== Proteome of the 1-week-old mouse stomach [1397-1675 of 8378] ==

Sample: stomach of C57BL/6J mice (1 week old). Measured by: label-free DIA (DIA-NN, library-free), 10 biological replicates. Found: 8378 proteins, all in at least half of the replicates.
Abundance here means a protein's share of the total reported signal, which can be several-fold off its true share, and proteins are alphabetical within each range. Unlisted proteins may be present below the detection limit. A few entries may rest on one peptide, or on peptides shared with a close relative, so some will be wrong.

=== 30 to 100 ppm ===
  RIKEN cDNA 1810024B03 gene (1810024B03Rik)
  ATP-binding cassette sub-family E member 1 (Abce1)
  ATP-binding cassette sub-family F member 1 (Abcf1)
  Isobutyryl-CoA dehydrogenase, mitochondrial (Acad8)
  Acyl-coenzyme A thioesterase 1 (Acot1)
  Acyl-coenzyme A thioesterase 13 (Acot13)
  Acetyl-coenzyme A synthetase 2-like, mitochondrial (Acss1)
  Actin-like protein 6A (Actl6a)
  Disintegrin and metalloproteinase domain-containing protein 10 (Adam10)
  Gamma-adducin (Add3)
  Proteasomal ubiquitin receptor ADRM1 (Adrm1)
  Adenylate kinase 4, mitochondrial (Ak4)
  Aldo-keto reductase family 1, member B10 (aldose reductase) (Akr1b10)
  Aldehyde dehydrogenase family 3 member B1 (Aldh3b1)
  Delta-1-pyrroline-5-carboxylate dehydrogenase, mitochondrial (Aldh4a1)
  Alpha-aminoadipic semialdehyde dehydrogenase (Aldh7a1)
  Acidic leucine-rich nuclear phosphoprotein 32 family member E (Anp32e)
  Annexin A8 (Anxa8)
  AP-1 complex subunit gamma-1 (Ap1g1)
  AP-2 complex subunit alpha-1 (Ap2a1)
  Apolipoprotein A-II (Apoa2)
  Apolipoprotein E (Apoe)
  Beta-2-glycoprotein 1 (Apoh)
  Actin-related protein 2/3 complex subunit 5-like protein (Arpc5l)
  cAMP-regulated phosphoprotein 19 (Arpp19)
  Acid ceramidase (Asah1)
  Argininosuccinate lyase (Asl)
  Plasma membrane calcium-transporting ATPase 1 (Atp2b1)
  V-type proton ATPase subunit d 1 (Atp6v0d1)
  V-type proton ATPase subunit E 1 (Atp6v1e1)
  BAG family molecular chaperone regulator 2 (Bag2)
  Basal cell adhesion molecule (Bcam)
  Bcl-2-associated transcription factor 1 (Bclaf1)
  3'(2'),5'-bisphosphate nucleotidase 1 (Bpnt1)
  Calcium-binding protein 39 (Cab39)
  Calcium-regulated heat stable protein 1 (Carhsp1)
  Caspase-3 (Casp3)
  Calpastatin (Cast)
  Chromobox protein homolog 1 (Cbx1)
  Coiled-coil domain-containing protein 138 (Ccdc138)
  Platelet glycoprotein 4 (Cd36)
  CD81 antigen (Cd81)
  Serine/threonine-protein kinase MRCK beta (Cdc42bpb)
  Protein CDV3 (Cdv3)
  Choline dehydrogenase, mitochondrial (Chdh)
  Charged multivesicular body protein 2a (Chmp2a)
  CDGSH iron-sulfur domain-containing protein 1 (Cisd1)
  Contactin-associated protein like 5-3 (Cntnap5c)
  Cytochrome c oxidase assembly factor 7 (Coa7)
  Catechol O-methyltransferase (Comt)
  COP9 signalosome complex subunit 4 (Cops4)
  Coatomer subunit zeta-1 (Copz1)
  Carboxypeptidase A4 (Cpa4)
  Copine-1 (Cpne1)
  Lambda-crystallin homolog (Cryl1)
  Casein kinase II subunit beta (Csnk2b)
  Cystatin-A (Csta)
  C-terminal-binding protein 1 (Ctbp1)
  Lysosomal protective protein (Ctsa)
  Cubilin (Cubn)
  Protein CutA (Cuta)
  Cytoglobin (Cygb)
  Cytochrome P450 2D26 (Cyp2d26)
  Cysteine-rich and transmembrane domain-containing protein 1 (Cystm1)
  Drebrin (Dbn1)
  Lipoamide acyltransferase component of branched-chain alpha-keto acid dehydrogenase complex, mitochondrial (Dbt)
  Netrin receptor DCC (Dcc)
  DnaJ homolog subfamily C member 10 (Dnajc10)
  DnaJ homolog subfamily C member 3 (Dnajc3)
  DnaJ homolog subfamily C member 8 (Dnajc8)
  Deoxynucleotidyltransferase terminal-interacting protein 1 (Dnttip1)
  Desmoglein-2 (Dsg2)
  Cytoplasmic dynein 1 light intermediate chain 1 (Dync1li1)
  Cytoplasmic dynein 1 light intermediate chain 2 (Dync1li2)
  116 kDa U5 small nuclear ribonucleoprotein component (Eftud2)
  Eukaryotic translation initiation factor 2A (Eif2a)
  Eukaryotic translation initiation factor 3 subunit M (Eif3m)
  Eukaryotic translation initiation factor 5 (Eif5)
  Elastin (Eln)
  Elongin-C (Eloc)
  EMI domain-containing protein 1 (Emid1)
  Echinoderm microtubule-associated protein-like 1 (Eml1)
  Echinoderm microtubule-associated protein-like 2 (Eml2)
  Erbin (Erbin)
  Endoplasmic reticulum-Golgi intermediate compartment protein 1 (Ergic1)
  Endoplasmic reticulum metallopeptidase 1 (Ermp1)
  Coagulation factor XIII A chain (F13a1)
  Phenylalanine--tRNA ligase beta subunit (Farsb)
  FAT atypical cadherin 1 (Fat1)
  Ferritin light chain 1 (Ftl1)
  RNA-binding protein FXR1 (Fxr1)
  Gamma-aminobutyric acid receptor-associated protein-like 2 (Gabarapl2)
  H/ACA ribonucleoprotein complex subunit 1 (Gar1)
  ATPase GET3 (Get3)
  Glutamine--fructose-6-phosphate aminotransferase [isomerizing] 1 (Gfpt1)
  Glycolipid transfer protein (Gltp)
  Glycosylation-dependent cell adhesion molecule 1 (Glycam1)
  Uncharacterized protein C5orf46 homolog (Gm94)
  Mannose-1-phosphate guanylyltransferase catalytic subunit beta (Gmppb)
  Golgi reassembly-stacking protein 2 (Gorasp2)
  COP9 signalosome complex subunit 1 (Gps1)
  Phospholipid hydroperoxide glutathione peroxidase GPX4 (Gpx4)
  GrpE protein homolog 1, mitochondrial (Grpel1)
  Eukaryotic peptide chain release factor GTP-binding subunit ERF3A (Gspt1)
  Glutathione S-transferase kappa 1 (Gstk1)
  Histone deacetylase 1 (Hdac1)
  Beta-hexosaminidase subunit beta (Hexb)
  Heterogeneous nuclear ribonucleoprotein U-like protein 1 (Hnrnpul1)
  Homeobox protein Hox-D9 (Hoxd9)
  Hippocalcin-like protein 1 (Hpcal1)
  Heat shock 70 kDa protein 12B (Hspa12b)
  Isoleucine--tRNA ligase, mitochondrial (Iars2)
  Isopentenyl-diphosphate Delta-isomerase 1 (Idi1)
  Insulin-like growth factor 2 mRNA-binding protein 3 (Igf2bp3)
  Cation-independent mannose-6-phosphate receptor (Igf2r)
  Immunoglobulin kappa constant (Igkc)
  IST1 homolog (Ist1)
  Integrin alpha-6 (Itga6)
  Integrin alpha-V (Itgav)
  Isovaleryl-CoA dehydrogenase, mitochondrial (Ivd)
  Kallikrein j (Klk10)
  GTPase KRas (Kras)
  Keratin, type II cytoskeletal 6A (Krt6a)
  Lysosome-associated membrane glycoprotein 1 (Lamp1)
  Amine oxidase (Lao1)
  Leucine--tRNA ligase, cytoplasmic (Lars1)
  Galectin-9 (Lgals9)
  Lon protease homolog, mitochondrial (Lonp1)
  Loricrin (Loricrin)
  Lysophospholipid acyltransferase 5 (Lpcat3)
  Prolow-density lipoprotein receptor-related protein 1 (Lrp1)
  Alpha-2-macroglobulin receptor-associated protein (Lrpap1)
  U6 snRNA-associated Sm-like protein LSm8 (Lsm8)
  Acyl-protein thioesterase 2 (Lypla2)
  Dolichyl-diphosphooligosaccharide--protein glycosyltransferase subunit MAGT1 (Magt1)
  Protein MAL2 (Mal2)
  Microtubule-associated protein 1B (Map1b)
  Mitogen-activated protein kinase 14 (Mapk14)
  MARCKS-related protein (Marcksl1)
  Methionine adenosyltransferase 2 subunit beta (Mat2b)
  Matrilin-1 (Matn1)
  DNA replication licensing factor MCM4 (Mcm4)
  DNA replication licensing factor MCM5 (Mcm5)
  Calcium uniporter protein, mitochondrial (Mcu)
  Magnesium-dependent phosphatase 1 (Mdp1)
  NAD-dependent malic enzyme, mitochondrial (Me2)
  LRP chaperone MESD (Mesd)
  MICOS complex subunit Mic10 (Micos10)
  MICOS complex subunit MIC13 (Micos13)
  MOB kinase activator 1B (Mob1b/Mob1a)
  Mannosyl-oligosaccharide glucosidase (Mogs)
  Mitochondrial pyruvate carrier 1 (Mpc1)
  Mitochondrial pyruvate carrier 2 (Mpc2)
  3-mercaptopyruvate sulfurtransferase (Mpst)
  Metallothionein-2 (Mt2)
  Cytochrome c oxidase subunit 1 (Mtco1)
  NADH-ubiquinone oxidoreductase chain 1 (Mtnd1)
  Major vault protein (Mvp)
  Myelin expression factor 2 (Myef2)
  MYG1 exonuclease (Myg1)
  Myosin-14 (Myh14)
  Myosin light chain kinase 3 (Mylk3)
  Unconventional myosin-Ib (Myo1b)
  Nuclear autoantigenic sperm protein (Nasp)
  NADH dehydrogenase [ubiquinone] 1 alpha subcomplex subunit 11 (Ndufa11)
  NADH dehydrogenase [ubiquinone] 1 alpha subcomplex subunit 3 (Ndufa3)
  NADH dehydrogenase [ubiquinone] 1 alpha subcomplex subunit 5 (Ndufa5)
  Acyl carrier protein, mitochondrial (Ndufab1)
  Nexilin (Nexn)
  Nuclear factor 1 X-type (Nfix)
  Nucleolar protein 58 (Nop58)
  Vesicle-fusing ATPase (Nsf)
  5'(3')-deoxyribonucleotidase, cytosolic type (Nt5c)
  Nucleoporin 205 (Nup205)
  Osteoclast-stimulating factor 1 (Ostf1)
  Polyadenylate-binding protein 2 (Pabpn1)
  Serine/threonine-protein kinase PAK 2 (Pak2)
  Sister chromatid cohesion protein PDS5 homolog B (Pds5b)
  Pyridoxal-dependent decarboxylase domain-containing protein 1 (Pdxdc1)
  Xaa-Pro dipeptidase (Pepd)
  Prefoldin subunit 1 (Pfdn1)
  Prefoldin subunit 5 (Pfdn5)
  Profilin-2 (Pfn2)
  14 kDa phosphohistidine phosphatase (Phpt1)
  Plakophilin-1 (Pkp1)
  5'-3' exonuclease PLD3 (Pld3)
  Peptidyl-prolyl cis-trans isomerase D (Ppid)
  Peptidyl-prolyl cis-trans isomerase-like 1 (Ppil1)
  Prolargin (Prelp)
  Protein kinase C delta type (Prkcd)
  Protein arginine N-methyltransferase 5 (Prmt5)
  Protease, serine 3 (Prss3)
  Periaxin (Prx)
  Proactivator polypeptide-like 1 (Psapl1)
  26S proteasome non-ATPase regulatory subunit 5 (Psmd5)
  Prostaglandin F2 receptor negative regulator (Ptgfrn)
  Pituitary tumor-transforming gene 1 protein-interacting protein (Pttg1ip)
  Poly(U)-binding-splicing factor PUF60 (Puf60)
  Transcriptional activator protein Pur-alpha (Pura)
  Pregnancy zone protein (Pzp)
  Ester hydrolase C11orf54 homolog (Q91V76)
  Uncharacterized protein CXorf49 homolog (Q9D454)
  Sulfhydryl oxidase 1 (Qsox1)
  Ras-related protein Rab-27B (Rab27b)
  Ras-related protein Rab-37 (Rab37)
  Ras-related protein Rab-5C (Rab5c)
  Ras-related protein Rap-1A (Rap1a)
  RNA-binding protein with multiple splicing (Rbpms)
  Regulator of chromosome condensation (Rcc1)
  Oligoribonuclease, mitochondrial (Rexo2)
  Rho-related GTP-binding protein RhoC (Rhoc)
  RuvB-like 1 (Ruvbl1)
  RuvB-like 2 (Ruvbl2)
  Deoxynucleoside triphosphate triphosphohydrolase SAMHD1 (Samhd1)
  Protein transport protein Sec23B (Sec23b)
  Selenoprotein M (Selenom)
  Selenide, water dikinase 1 (Sephs1)
  NK13 (Serpinb6b)
  Leukocyte elastase inhibitor (Serpinb9)
  Antithrombin-III (Serpinc1)
  Splicing factor 1 (Sf1)
  Splicing factor 3A subunit 3 (Sf3a3)
  Solute carrier family 12 member 2 (Slc12a2)
  SWI/SNF-related matrix-associated actin-dependent regulator of chromatin subfamily A member 5 (Smarca5)
  SWI/SNF complex subunit SMARCC2 (Smarcc2)
  Structural maintenance of chromosomes protein 1A (Smc1a)
  Gamma-synuclein (Sncg)
  U5 small nuclear ribonucleoprotein 200 kDa helicase (Snrnp200)
  Sorting nexin-1 (Snx1)
  Serine protease inhibitor Kazal-type 1 (Spink1)
  Sulfide:quinone oxidoreductase, mitochondrial (Sqor)
  Proto-oncogene tyrosine-protein kinase Src (Src)
  Serine/arginine repetitive matrix protein 2 (Srrm2)
  Serrate RNA effector molecule homolog (Srrt)
  Serine/arginine-rich splicing factor 10 (Srsf10)
  Single-stranded DNA-binding protein, mitochondrial (Ssbp1)
  Translocon-associated protein subunit gamma (Ssr3)
  FACT complex subunit SSRP1 (Ssrp1)
  Stathmin-2 (Stmn2)
  Serine-threonine kinase receptor-associated protein (Strap)
  FACT complex subunit SPT16 (Supt16h)
  Transcription elongation factor A protein 1 (Tcea1)
  Protein-glutamine gamma-glutamyltransferase K (Tgm1)
  Acyl-coenzyme A thioesterase THEM5 (Them5)
  Tight junction protein 1 (Tjp1)
  Transmembrane 9 superfamily member 4 (Tm9sf4)
  Transmembrane emp24 domain-containing protein 4 (Tmed4)
  Transmembrane p24-trafficking protein 7 (Tmed7)
  Transmembrane protein 14C (Tmem14c)
  Transmembrane protein 232 (Tmem232)
  Thioredoxin-related transmembrane protein 1 (Tmx1)
  Transportin-1 (Tnpo1)
  Mitochondrial import receptor subunit TOM70 (Tomm70)
  DNA topoisomerase 2-beta (Top2b)
  Tripeptidyl-peptidase 1 (Tpp1)
  Tripeptidyl-peptidase 2 (Tpp2)
  Heat shock protein 75 kDa, mitochondrial (Trap1)
  Thyroid receptor-interacting protein 6 (Trip6)
  Trypsin-5 (Try5)
  Tetratricopeptide repeat protein 38 (Ttc38)
  Tubulin alpha chain-like 3 (Tubal3)
  SUMO-activating enzyme subunit 2 (Uba2)
  Ubiquitin-conjugating enzyme E2 Z (Ube2z)
  Ubiquitin-like protein 5 (Ubl5)
  UDP-glucose:glycoprotein glucosyltransferase 1 (Uggt1)
  UDP-glucuronosyltransferase (Ugt2b34)
  General vesicular transport factor p115 (Uso1)
  Ubiquitin carboxyl-terminal hydrolase 14 (Usp14)
  Ubiquitin carboxyl-terminal hydrolase 7 (Usp7)
  Villin-like protein (Vill)
  Vitamin K epoxide reductase complex subunit 1 (Vkorc1)
  Vacuolar ATPase assembly integral membrane protein Vma21 (Vma21)
  Vomeronasal type-1 receptor (Vmn1r227)
  Vacuolar protein sorting-associated protein 26A (Vps26a)
  Serine/threonine-protein kinase VRK2 (Vrk2)
  Xanthine dehydrogenase/oxidase (Xdh)
  Y-box-binding protein 1 (Ybx1)
  Zinc finger protein 334 (Zfp334)
  Zinc finger protein 706 (Znf706)